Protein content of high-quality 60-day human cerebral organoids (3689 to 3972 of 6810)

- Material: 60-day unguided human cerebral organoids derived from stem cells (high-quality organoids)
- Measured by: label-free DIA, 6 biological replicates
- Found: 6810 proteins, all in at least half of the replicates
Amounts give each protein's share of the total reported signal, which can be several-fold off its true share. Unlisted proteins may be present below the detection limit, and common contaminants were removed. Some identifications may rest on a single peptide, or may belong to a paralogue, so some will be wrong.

Gene	Abundance (ppm)	Seen in
IPO8	35	6/6
UBE3C	35	6/6
TRIOBP	35	6/6
EED	35	6/6
MRI1	35	6/6
KIF5A	35	6/6
CHD7	35	6/6
FGFR1	35	6/6
FKBP7	35	6/6
CWC22	35	6/6
STX6	35	6/6
TOX4	35	6/6
N4BP2	35	6/6
LLPH	35	6/6
PTPN9	35	6/6
CARMIL1	35	6/6
PITHD1	35	6/6
RBM15B	35	6/6
WIZ	35	6/6
PDZD8	35	6/6
JAM2	35	6/6
PRRC2B	35	6/6
FAM169A	35	6/6
TRMT61A	35	6/6
NAA35	35	6/6
RBM28	35	6/6
AARS2	35	6/6
SORBS1	35	6/6
FILIP1L	35	6/6
OSBPL2	35	6/6
BBS2	35	6/6
ERMP1	35	6/6
RNF13	35	6/6
PALS2	35	6/6
CHKA	35	6/6
WDR48	35	6/6
GOLIM4	35	6/6
NAA30	35	6/6
TXLNG	35	6/6
YTHDC1	35	6/6
CRTAP	35	6/6
CTSL	35	6/6
CWC27	35	6/6
ZNF462	35	6/6
MYH7B	35	6/6
WASHC3	35	6/6
ARID3B	35	6/6
NEK1	35	6/6
FADS1	35	6/6
NDRG1	35	6/6
MUC3A	35	6/6
TCF20	35	6/6
PPM1L	35	6/6
UTRN	34	6/6
BMS1	34	6/6
SALL2	34	6/6
CKMT1A	34	6/6
CUL9	34	6/6
PNPLA4	34	6/6
ZNF346	34	6/6
ACTG2	34	4/6
RBM4B	34	6/6
CANT1	34	6/6
GALNS	34	6/6
DNAJB2	34	6/6
QSOX2	34	6/6
FBH1	34	6/6
SERPINE2	34	6/6
RAP2A	34	6/6
NOC2L	34	6/6
PAWR	34	6/6
EMX2	34	6/6
HLA-A	34	6/6
MAN2C1	34	6/6
H6PD	34	6/6
IMP3	34	6/6
SLC35B2	34	6/6
GALT	34	6/6
UBE2O	34	6/6
RIF1	34	6/6
PIGT	34	6/6
FXN	34	6/6
MOCS3	34	6/6
MED22	34	6/6
CAPN5	34	6/6
ASTN1	34	6/6
OSBPL9	34	6/6
ZEB1	34	6/6
MED30	34	6/6
ZCCHC17	34	6/6
UBL7	34	6/6
TEAD1	34	6/6
IKBIP	34	6/6
MRPL16	34	6/6
SNAPIN	34	6/6
SACS	34	6/6
UTP4	34	6/6
SPC24	34	6/6
SKIC8	34	6/6
PNPLA6	34	6/6
SVIL	34	6/6
GABRA3	34	6/6
PITX3	34	6/6
DDX47	34	6/6
ARID1B	34	6/6
DSP	34	6/6
NAA20	34	6/6
UBR7	34	6/6
P4HA2	34	6/6
SMYD5	34	6/6
RCOR1	34	6/6
TOM1L1	33	6/6
TUBB8B	33	6/6
CRYBG3	33	6/6
GINS2	33	6/6
RPS6KA1	33	6/6
CERS2	33	6/6
VPS18	33	6/6
WNK1	33	6/6
REEP1	33	6/6
CDC42BPA	33	6/6
NENF	33	6/6
RPP38	33	6/6
TMED8	33	6/6
KIF15	33	6/6
PDPK1	33	6/6
WDR36	33	6/6
SMYD3	33	6/6
XPC	33	6/6
MEN1	33	6/6
AMT	33	6/6
RND3	33	6/6
TMEM184C	33	6/6
CELF2	33	6/6
UAP1	33	6/6
TCEAL2	33	6/6
SNAP29	33	6/6
MRPL43	33	6/6
RBM15	33	6/6
ABCC1	33	6/6
PCYT2	33	6/6
RBSN	33	6/6
ROGDI	33	6/6
GSK3B	33	6/6
CUL2	33	6/6
YES1	33	6/6
HLA-C	33	6/6
CCDC28B	33	6/6
RBM34	33	6/6
IFT122	33	6/6
TBCC	33	6/6
MLLT1	33	6/6
UNC13B	33	6/6
KDELR1	33	6/6
COMMD8	33	6/6
NEBL	33	6/6
GNPDA2	33	6/6
PRKAA2	33	6/6
MRPS31	33	6/6
CLPTM1L	33	6/6
TAX1BP1	33	6/6
DPP9	33	6/6
TTI1	32	6/6
NOL4L	32	6/6
AAMDC	32	6/6
MFF	32	6/6
ZNF22	32	6/6
TRAPPC9	32	6/6
AHCTF1	32	6/6
SCAMP4	32	6/6
POLA1	32	6/6
CUSTOS	32	6/6
CHCHD6	32	6/6
FN3KRP	32	6/6
SEC62	32	6/6
MAK16	32	6/6
L2HGDH	32	6/6
RRP9	32	6/6
SAMHD1	32	6/6
ZNF768	32	6/6
CCDC85C	32	6/6
UHRF2	32	6/6
PRIM1	32	6/6
MUL1	32	6/6
SLC39A11	32	6/6
GYG2	32	6/6
SESTD1	32	6/6
SIAE	32	6/6
RIPOR1	32	6/6
ENDOG	32	6/6
KCTD15	32	6/6
IQSEC1	32	6/6
SPECC1L	32	6/6
KGD4	32	6/6
RNF214	32	6/6
POMT1	32	6/6
DDX20	32	6/6
DHX40	32	6/6
NSL1	32	6/6
TPD52	32	6/6
FMNL2	32	6/6
DIAPH2	32	6/6
JAM3	32	6/6
MORC2	32	6/6
DDX41	32	6/6
UNC119	32	6/6
ECSIT	32	6/6
KIF3B	32	6/6
MRPL13	32	6/6
WDR91	32	6/6
VPS37C	32	6/6
NT5C3B	32	6/6
CDK4	32	6/6
NHEJ1	32	6/6
MRRF	32	6/6
GTF2B	32	6/6
IP6K1	32	6/6
SMAD4	32	6/6
SELENOS	32	6/6
YJU2	32	6/6
MICALL1	32	6/6
PLEKHA7	32	6/6
PIP4K2A	31	6/6
SNUPN	31	6/6
PTRH2	31	6/6
PCIF1	31	6/6
PPP1R21	31	6/6
MSRA	31	6/6
ATP2B2	31	6/6
SPECC1	31	6/6
CAMK1	31	6/6
UBE4B	31	6/6
PLCB3	31	6/6
RRAS	31	6/6
RING1	31	6/6
LCOR	31	6/6
DNTTIP2	31	6/6
DIS3L2	31	6/6
ZNF24	31	6/6
SLC29A1	31	6/6
VIPAS39	31	6/6
PIP5K1A	31	6/6
TMEM214	31	6/6
ARHGEF11	31	6/6
BRMS1L	31	6/6
ZNF521	31	6/6
UXT	31	6/6
CDCA8	31	6/6
RAB12	31	6/6
IGFBP5	31	6/6
SOS1	31	6/6
RNASET2	31	6/6
YOD1	31	6/6
ALG9	31	6/6
STX2	31	6/6
RTF2	31	6/6
TM9SF4	31	6/6
NOL9	31	6/6
SPAST	31	6/6
TACC2	31	6/6
ARHGAP28	31	6/6
NLGN4X	31	6/6
EPS15	31	6/6
VPS39	31	6/6
SMPDL3B	31	6/6
NDN	31	6/6
STEEP1	31	6/6
PRDM10	31	6/6
AVEN	31	6/6
C1orf174	31	6/6
ECEL1	31	6/6
TXNDC9	31	6/6
MRPL24	31	6/6
ABR	31	6/6
BBS1	31	6/6
CHCHD1	31	6/6
ORMDL2	31	6/6
RBMS3	31	6/6
PPM1F	31	6/6
UBE2S	31	6/6
ZNG1B	31	6/6
GLIPR2	31	6/6
SAMD1	31	6/6
LPGAT1	31	6/6